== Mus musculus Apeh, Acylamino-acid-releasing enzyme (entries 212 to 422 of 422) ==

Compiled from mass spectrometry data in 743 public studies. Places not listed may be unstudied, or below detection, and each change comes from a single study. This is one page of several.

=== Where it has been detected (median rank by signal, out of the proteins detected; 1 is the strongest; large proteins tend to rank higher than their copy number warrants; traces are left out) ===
preMegE bone marrow progenitors: #1500 of 4200 (1 study)
lung adenocarcinoma cells: #1700 of 5500 (1 study)
spinal cord neural stem cells: #1700 of 5400 (1 study)
peritoneal macrophages: #1900 of 6800 (1 study)
embryonic fibroblasts: #1700 of 5300 (24 studies, middle half 1200 to 2000)
dorsal root ganglion macrophages: #990 of 1900 (1 study)
cortical thymic epithelial cells: #1200 of 2900 (1 study)
dorsal root ganglion: #2100 of 7900 (3 studies, 1400 to 2200)
BMA3.1A7 cells: #1700 of 5500 (1 study)
cerebellum: #1600 of 4500 (10 studies, middle half 1200 to 1800)
glomerulus: #1500 of 4200 (5 studies, 700 to 2800)
T-cell blasts: #1500 of 4100 (1 study)
spinal cord: #1300 of 3300 (5 studies, 900 to 1500)
embryonic cerebral cortex: #1900 of 6200 (2 studies, 1600 to 2100)
cecal contents (microbial community with Mus musculus): #1000 of 1800 (1 study)
intestinal epithelial cells: #2000 of 7300 (1 study)
kidney (Mus musculus with Mouse kidney parvovirus): #1100 of 2100 (1 study)
olfactory bulb: #1500 of 3600 (3 studies, 1100 to 3500)
cochlea: #870 of 1300 (1 study)
immortalized bone marrow-derived macrophages: #1500 of 3900 (4 studies, 940 to 1900)
kidney glomerulus: #2300 of 8800 (1 study)
brainstem: #1700 of 5000 (2 studies, 1400 to 2000)
gonadal white adipocytes: #2200 of 7600 (1 study)
E0771 cells: #1900 of 6000 (1 study)
primary hepatocytes: #1800 of 4900 (2 studies, 1000 to 2500)
prostate: #1400 of 3100 (2 studies)
muscle stem cells: #1900 of 5900 (2 studies, 1600 to 2200)
osteoclasts: #1500 of 3400 (1 study)
Hoxb8-derived neutrophils: #1600 of 3900 (1 study)
skin: #1900 of 5500 (2 studies, 1600 to 2200)
hematopoietic stem cells: #1900 of 5100 (2 studies, 1000 to 2800)
brain endothelial cells: #1700 of 4300 (5 studies, 1100 to 2200)
mIMCD-3 cells: #1900 of 5100 (2 studies, 1700 to 2100)
forepaw: #1600 of 3500 (1 study)
paw skin: #2200 of 6900 (2 studies, 2000 to 2500)
ventral tegmental area: #1500 of 3200 (1 study)
MEF cells: #1900 of 5100 (1 study)
CLU177 cells: #1700 of 4100 (1 study)
lung tumor-derived cells: #1200 of 1800 (1 study)
striatum: #2100 of 5700 (7 studies, 1500 to 2700)
activated T cells: #1300 of 2300 (1 study)
bone marrow monocytes: #1800 of 4100 (1 study)
neural progenitor cells: #1900 of 4600 (2 studies, 1400 to 2400)
NIH-3T3 cells: #2000 of 5300 (6 studies, 930 to 4000)
muscle-tendon junction: #1600 of 3400 (1 study)
back skin: #1700 of 3600 (1 study)
cultured hippocampal neurons: #1900 of 4400 (1 study)
blood myeloid cells: #2200 of 6000 (1 study)
aortic arch: #1200 of 1700 (1 study)
prefrontal cortex: #2100 of 5600 (4 studies, 1900 to 2600)
MutuDC cells: #2300 of 6400 (1 study)
kidney abscess (Mus musculus with Staphylococcus aureus): #1300 of 2100 (1 study)
MIN6 cells: #2200 of 5600 (2 studies, 1800 to 2600)
aortic root: #1400 of 2400 (1 study)
small cell lung cancer cells: #2200 of 5700 (1 study)
C2C12 myotubes: #1800 of 3700 (4 studies, 1400 to 3200)
pluripotent stem cells: #2500 of 7000 (1 study)
3T3-L1 adipocytes: #1600 of 3000 (1 study)
Hoxb8 progenitor cells: #2100 of 4800 (1 study)
abscess interface (Mus musculus with Staphylococcus aureus): #1400 of 2200 (1 study)
J774A.1 cells: #2400 of 5900 (1 study)
corpus callosum: #2200 of 5100 (2 studies, 2100 to 2300)
spinal cord stem cell cultures: #2200 of 4900 (1 study)
cortical neurons: #2400 of 6000 (5 studies, 2000 to 3500)
hippocampus: #2200 of 4700 (34 studies, middle half 1700 to 2400)
cortex: #2400 of 5400 (2 studies, 2300 to 2500)
cortico-hippocampal neurons: #2000 of 3800 (1 study)
primary myoblasts: #2300 of 5000 (2 studies, 1800 to 2900)
cerebral cortex: #2600 of 6300 (11 studies, middle half 2000 to 2700)
Hepa 1-6 cells: #2600 of 6100 (2 studies, 2400 to 2800)
circle of Willis: #2100 of 4000 (1 study)
hematopoietic progenitor cells: #2800 of 6600 (1 study)
RAW264.7 cells (Mus musculus with Streptococcus suis): #1800 of 2800 (1 study)
superior mesenteric artery: #1700 of 2400 (1 study)
Purkinje cells: #1800 of 2600 (1 study)
mesangial cells: #2100 of 3500 (1 study)
gastric epithelial cells: #2400 of 4400 (1 study)
embryonic stem cells: #2600 of 5200 (21 studies, middle half 2300 to 3000)
colon epithelium (Mus musculus with Citrobacter rodentium): #3000 of 6300 (1 study)
frontal cortex: #2800 of 5400 (2 studies, 2000 to 3500)
round spermatids: #2800 of 5200 (1 study)
primary neurons: #3800 of 9200 (1 study)
pancreatic cancer organoids: #2800 of 5100 (1 study)
glomerular endothelial cells: #2500 of 4000 (1 study)
gastruloids: #2900 of 5000 (1 study)
hepatoma cells: #3900 of 8600 (1 study)
Neuro-2a cells: #3700 of 7200 (2 studies, 2300 to 5000)
mammary xenograft tumor (Homo sapiens with Mus musculus): #3900 of 8100 (1 study)
hippocampal neurons: #3900 of 7300 (2 studies, 2600 to 5300)
MH22a cells: #4000 of 6300 (1 study)

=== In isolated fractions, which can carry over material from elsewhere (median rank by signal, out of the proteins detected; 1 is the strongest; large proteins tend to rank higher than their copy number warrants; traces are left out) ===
skeletal muscle, cytosol: #200 of 1500 (1 study)
liver, post-nuclear supernatant: #340 of 3800 (1 study)
embryonic fibroblasts, cytoplasm: #290 of 2000 (1 study)
gonadal white adipocytes, culture medium: #610 of 6900 (1 study)
liver, extracellular vesicles: #270 of 1400 (1 study)
bone marrow-derived macrophages, culture medium: #260 of 1200 (1 study)
fibroblasts, culture medium: #330 of 1900 (2 studies, 290 to 360)
bone marrow c-Kit+ cells, culture medium: #260 of 1000 (1 study)
small intestine, extracellular vesicles: #250 of 900 (1 study)
primary myoblasts, cytoplasm: #520 of 3800 (1 study)
liver, cytoplasm: #740 of 6600 (1 study)
9091 pancreatic cancer cells, culture medium: #480 of 2700 (1 study)
bone marrow neutrophils, neutrophil extracellular traps: #640 of 4600 (1 study)
gastrocnemius muscle, soluble fraction: #620 of 4300 (1 study)
MC3T3-E1 cells, matrix vesicles: #380 of 1600 (1 study)
retina photoreceptor segments, photoreceptor segments: #550 of 3000 (1 study)
bone marrow, cytoplasm: #870 of 7300 (1 study)
MH-S cells, extracellular vesicles: #690 of 4300 (1 study)
heart left ventricle, soluble fraction: #690 of 3800 (1 study)
striatum, synaptic membranes: #640 of 2400 (1 study)
cancer-associated fibroblasts, culture medium: #790 of 3400 (1 study)
skeletal muscle, soluble fraction: #750 of 3100 (1 study)
retina outer nuclear layer, outer nuclear layer: #770 of 3200 (1 study)
bone marrow neutrophils, neutrophil extracellular traps (Mus musculus with SFTS virus): #920 of 4200 (1 study)
8661 pancreatic cancer cells, culture medium: #770 of 2600 (1 study)
primary hepatocytes, culture medium: #800 of 2900 (1 study)
pancreas, soluble fraction: #960 of 4000 (1 study)
astrocytes, culture medium: #910 of 3400 (1 study)
pancreatic cancer cells, culture medium: #820 of 2800 (1 study)
liver, membranes: #970 of 3500 (1 study)
mesothelial cells, cytosol: #1100 of 4200 (1 study)
brain microvessels, microvascular fragments: #1700 of 9100 (1 study)
small intestinal epithelial cells, cytosol: #1300 of 4900 (1 study)
retina, membranes: #1200 of 4200 (1 study)
hippocampus, cytosol: #1600 of 7800 (1 study)
heart, membranes: #1300 of 4900 (1 study)
cerebral cortex, cytosol: #2000 of 8200 (1 study)
cerebral cortex, synaptoneurosomes: #2000 of 8600 (1 study)

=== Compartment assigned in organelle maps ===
plasma membrane (UniProt gives cytoplasm): cortical neurons
cytoplasm: liver

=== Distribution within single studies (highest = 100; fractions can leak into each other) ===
8-cell embryo 100, 4-cell embryo 98, germinal vesicle oocytes 85, 2-cell embryo 77, down to blastocyst 28
right atrium 100, left atrium 89, right ventricle 45, left ventricle 42
kidney 100, spleen 85, liver 68, lung 65, down to heart 29
kidney 100, liver 62, brain 30
4-cell embryo 100, late 2-cell embryo 87, 8-cell embryo 86, morula 85, down to blastocyst 31
kidney 100, liver 59, brain 25
kidney 100, heart 63, skeletal muscle 60, spleen 49, down to brain 26
sciatic nerve 100, dorsal spinal cord 84, dorsal root ganglion 61, paw skin 45
fractions of neural stem cells: cytosol 100, whole 50, nucleus 7
fractions of 4T1 cells: 2800 g pellet 100, large extracellular vesicles 78, motile vesicles 67, blebbisomes 36, down to small extracellular vesicles 27

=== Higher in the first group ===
secreted proteins in concentrated culture supernatant of mouse 9091 pancreatic cancer cells | trametinib plus nintedanib (3 days) vs untreated | 1.6× (n=3)
secreted proteins in concentrated culture supernatant of mouse 9091 pancreatic cancer cells | trametinib plus nintedanib (7 days) vs untreated | 1.6× (n=3)
blood plasma of C57BL/6 (Black) mice | 5 days after Trypanosoma brucei brucei infection vs before infection, in control Black mice | 4.6× (n=4)
blood plasma of haptoglobin-knockout mice | 5 days after Trypanosoma brucei brucei infection vs before infection, in haptoglobin-knockout mice | 3.3× (n=4)
mouse embryonic fibroblasts and early iPSC colonies during reprogramming with Yamanaka factors | day 3 vs day 0 of reprogramming, wild-type | 1.8× (n=3)
mouse embryonic stem cell-derived gastruloids | 96 h vs 0 h | 2× (n=3)
mouse embryonic stem cell-derived gastruloids | 120 h vs 0 h | 2.1× (n=3)
neutrophils differentiated from mouse Hoxb8 cells for 4 days vs mouse Hoxb8 cell-derived progenitors, before differentiation | day 4 neutrophils vs day 0 progenitors, control cells | 1.6× (n=3)
mini-gut organoids grown from mouse Lgr5+ intestinal stem cells in Matrigel | differentiated enterocyte-like state (Wnt inhibition with IWP-2) vs crypt-like state (Wnt stimulation with CHIR99021) | 2× (n=3)
mini-gut organoids grown in Matrigel from mouse Lgr5+ intestinal stem cells | differentiated (Wnt inhibition, IWP-2) vs crypt-like (Wnt stimulation, CHIR99021) | 2× (n=3)
kidney of C57BL/6J mice | 4 weeks vs 1 week of age | 2.3× (n=10)
oocytes isolated from mouse ovaries | postnatal day 5 vs day 2 | 2× (n=6)
pancreatic islets of female mice | beta-cell Vps41 knockout vs floxed control | 1.6× (n=3)

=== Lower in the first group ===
conditioned medium of lethally irradiated mouse 3T3-J2 fibroblast feeder cells | low-quality vs standard-quality feeder layer, medium at 16 h | 2.5× (n=3)
B cells purified from lymph nodes of adult C57BL/6 mice | anti-CD40 + IL-4 (40 h) vs naive | 2.1× (n=3)
B cells purified from lymph nodes of adult C57BL/6 mice | anti-IgM (40 h) vs naive | 1.6× (n=3)
B cells purified from lymph nodes of adult C57BL/6 mice | anti-IgM + anti-CD40 (40 h) vs naive | 1.9× (n=3)
B cells purified from lymph nodes of adult C57BL/6 mice | anti-IgM + anti-CD40 + IL-4 (40 h) vs naive | 1.9× (n=3)
B cells purified from lymph nodes of adult C57BL/6 mice | anti-IgM + IL-4 (40 h) vs naive | 1.9× (n=3)
blastocysts from C57BL/6J female x PWK/PhJ male mice, cultured in vitro from 8-cell embryos vs full-grown oocytes of C57BL/6J female mice | blastocyst vs full-grown oocyte | 9.4× (n=2)
blood plasma of haptoglobin-knockout mice | 12 days after Trypanosoma brucei brucei infection vs before infection, in haptoglobin-knockout mice | 3.5× (n=3)
blood serum of adult male C57BL/6JCrl mice | adenine-induced chronic kidney disease vs control diet, both vehicle-treated | 2× (n=5)
primary CD4+ T cells from mice transduced with an empty vector | CD3/CD28 activation for 24 h vs non-stimulated, empty vector | 1.5× (n=4)
primary CD4+ T cells from mice transduced with an empty vector | CD3/CD28 activation for 48 h vs non-stimulated, empty vector | 1.7× (n=4)
CD8+ T cells from wild-type mice | CD3/CD28 stimulation for 48 h vs not stimulated, Foxk1 knockout | 1.7× (n=4)
EpCAM+ colonic epithelial cells sorted from distal colon of C57BL/6 mice | wild-type C. rodentium-attached cells (6 dpi) vs uninfected | 2.4× (n=3)
EpCAM+ colonic epithelial cells sorted from distal colon of C57BL/6 mice | CRM12 C. rodentium-attached cells (6 dpi) vs uninfected | 2.4× (n=3)
EpCAM+ colonic epithelial cells sorted from distal colon of C57BL/6 mice | C. rodentium-attached vs non-attached cells, wild-type infection at 6 dpi | 1.4× (n=3)
EpCAM+ colonic epithelial cells sorted from distal colon of C57BL/6 mice | C. rodentium-attached vs non-attached cells, CRM12 infection at 6 dpi | 1.4× (n=3)
mouse embryonic fibroblasts and early iPSC colonies during reprogramming with Yamanaka factors | CYLD-deficient vs wild-type, day 3 of reprogramming | 2.1× (n=3)
mouse embryonic fibroblasts and early iPSC colonies during reprogramming with Yamanaka factors | CYLD-deficient vs wild-type, day 4 of reprogramming | 2.6× (n=3)
mouse embryonic stem cells (E14TG2a) differentiated towards epiblast-like cells | 48 h of epiblast-like cell induction vs untreated | 1.8× (n=4)
mouse embryonic stem cells (E14TG2a) differentiated towards epiblast-like cells | 72 h of epiblast-like cell induction vs untreated | 1.5× (n=4)
mouse E14Tg2a embryonic stem cells | 2iL to serum/LIF for 3 days vs 2iL | 1.5× (n=3)
gastrocnemius muscle of adult male mice | COX10 knockout vs wild type | 2.1× (n=3)
immortalized mouse macrophages (wild type) | LPS (6 h) vs untreated | 1.7× (n=3)
immortalized mouse macrophages (wild type) | LPS (24 h) vs untreated | 1.6× (n=3)
immortalized mouse macrophages with CRISPR MARCKS knockout | LPS (6 h) vs untreated, in MARCKS knockout cells | 1.6× (n=3)
immortalized mouse macrophages with CRISPR MARCKS knockout | LPS (24 h) vs untreated, in MARCKS knockout cells | 1.6× (n=3)
kidney of adult mice | unilateral ureteral obstruction vs sham operation | 3.9× (n=5)
liver of mice | liver-specific Lonp1 knockout vs wild type | 1.8× (n=3)
mouse embryonic fibroblast (MEF) cells | osmotic stress (sucrose 450 mosm/L, 24 h) vs control medium, both mock transfected | 2.3× (n=5)
mouse embryonic fibroblast (MEF) cells | osmotic stress (sucrose 450 mosm/L, 24 h) vs control medium, both Bpgm knockdown | 1.6× (n=5)
oocyte-like cells (mini-oocytes) induced in culture from mouse embryonic stem cells vs fully grown oocytes collected from ovaries of mice | 4F mini-oocytes (day 21) vs in vivo fully grown oocytes | 1.5× (n=3)
oocyte-like cells (mini-oocytes) induced in culture from mouse embryonic stem cells vs fully grown oocytes collected from ovaries of mice | 8F mini-oocytes (day 21) vs in vivo fully grown oocytes | 1.7× (n=3)
naive CD4+ T cells purified from spleens of mice | 24 h activation with anti-CD3/CD28 vs resting, young mice | 1.7× (n=3)
retinas of young adult C57BL/6J mice raised in the dark until P28 then in cyclic light | rd10 retinal degeneration vs wild type | 1.7× (n=6)

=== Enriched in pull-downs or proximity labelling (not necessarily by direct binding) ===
Cplx4 peptide affinity purifications from detergent extracts of adult mouse retina | wild-type Cplx4 peptide pull-down vs SNARE-binding-deficient mutant Cplx4 peptide pull-down | 2.1× (n=6, technical repeats)

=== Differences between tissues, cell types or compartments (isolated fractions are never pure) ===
extracellular vesicles from mouse 4T1 breast cancer cells | MoVes vs small EVs | 2.7× higher (n=3)
Mus musculus | brain capillary fraction vs whole brain lysate | 2.5× lower (n=4)
Mus musculus | kidney vs brain | 3.3× higher (n=2)
Mus musculus | kidney vs brain | 3.9× higher (n=2)
Mus musculus nuclear extract | kidney vs liver, ZT4 | 1.7× higher (n=3)
Mus musculus nuclear extract | kidney vs liver, ZT7 | 2.7× higher (n=3)
heart tissue of mice | left atrium vs left ventricle | 2.1× higher (n=3)
Mus musculus | liver vs kidney | 1.4× lower (n=4)
Mus musculus | liver vs brain | 2.1× higher (n=2)
Mus musculus | liver vs brain | 2.3× higher (n=2)
Mus musculus nuclear extract | lung vs liver, ZT7 | 3.3× higher (n=3)
mouse neural stem cells | nucleus vs whole cell input | 7.6× lower (n=4)
mouse neural stem cells | nucleus vs cytosol | 15× lower (n=4)
Mus musculus | podocytes vs endothelial cells | 2× higher (n=5)
Mus musculus | outer nuclear layer vs photoreceptor segments, in control mice | 1.7× lower (n=6)
heart tissue of mice | right atrium vs right ventricle | 2.2× higher (n=3)
Mus musculus T-cell blasts | TIS vs parental cell lysate | 6× lower (n=3)
Mus musculus T-cell blasts | exosomes vs parental cell lysate | 7× lower (n=3)
Mus musculus T-cell blasts | TIS vs parental cell lysate | 3.9× lower (n=3)
Mus musculus | thymus vs spleen | 2× lower (n=3)

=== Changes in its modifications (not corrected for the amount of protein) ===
S187 phosphorylation (Q8R146): mouse Ba/F3 pro-B cells expressing JAK2 | ruxolitinib and EPO vs EPO alone, wild-type JAK2 | 2× higher (n=4)
S187 phosphorylation (Q8R146): mouse Ba/F3 cells expressing FLT3-ITD with the insertion in the juxtamembrane domain | quizartinib (24 h) vs untreated | 1.8× higher (n=4)
S187 phosphorylation (Q8R146): striatum of mice | low dose SKF vs vehicle | 2.7× lower (n=4)